**Small polar metabolites and fatty acids in wild-type Saccharomyces cerevisiae BY4742 cells**

Wild-type Saccharomyces cerevisiae of the laboratory strain BY4742 were grown at 27°C in complete synthetic medium to mid-exponential phase. Their methanol–water extracts were then derivatized and profiled by gas chromatography–mass spectrometry. BY4742 carries deletions in HIS3, LEU2, LYS2 and URA3, so it relies on the medium for histidine, leucine, lysine and uracil. The strain serves as the reference for a mutant lacking Mtl1, a cell-wall mechanosensor that feeds into the cell wall integrity pathway.

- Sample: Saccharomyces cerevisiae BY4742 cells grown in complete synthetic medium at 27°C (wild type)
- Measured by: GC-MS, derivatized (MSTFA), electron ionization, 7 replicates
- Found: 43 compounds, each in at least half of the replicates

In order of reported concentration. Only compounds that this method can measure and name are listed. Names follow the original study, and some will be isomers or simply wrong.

| rank | molecule |
| --- | --- |
| 1 | Glutamic acid |
| 2 | Histidine |
| 3 | Aspartic acid |
| 4 | Aminoadipic acid |
| 5 | Pyroglutamic acid |
| 6 | N-Acetylglutamic acid |
| 7 | Glutamine |
| 8 | Asparagine |
| 9 | Malic acid |
| 10 | Tyrosine |
| 11 | Ornithine |
| 12 | Leucine |
| 13 | Serine |
| 14 | Alanine |
| 15 | Glycine |
| 16 | Valine |
| 17 | Citric acid |
| 18 | Orotic acid |
| 19 | Ureidopropionic acid |
| 20 | Threonine |
| 21 | Succinic acid |
| 22 | Uracil |
| 23 | Tryptophan |
| 24 | Isoleucine |
| 25 | Cystathionine |
| 26 | Phenylalanine |
| 27 | Cysteine |
| 28 | Palmitoleic acid |
| 29 | Methionine |
| 30 | Proline |
| 31 | Nicotinamide |
| 32 | Palmitic acid |
| 33 | Malonic acid |
| 34 | Hypoxanthine |
| 35 | Lactic acid |
| 36 | Oleic acid |
| 37 | Homocysteine |
| 38 | Stearic acid |
| 39 | Myristic acid |
| 40 | Fumaric acid |
| 41 | Homoserine |
| 42 | Sarcosine |
| 43 | Glycolic acid |

Amino acids dominate, led by glutamic acid, histidine and aspartic acid; glutamic acid and aspartic acid are central nitrogen carriers of yeast. Aminoadipic acid ranks unusually high, which fits the strain's lys2 deletion blocking the lysine pathway at α-aminoadipate reductase. Pyroglutamic acid can form from glutamine and glutamate during trimethylsilyl derivatization, so part of its signal may be an artifact of the method.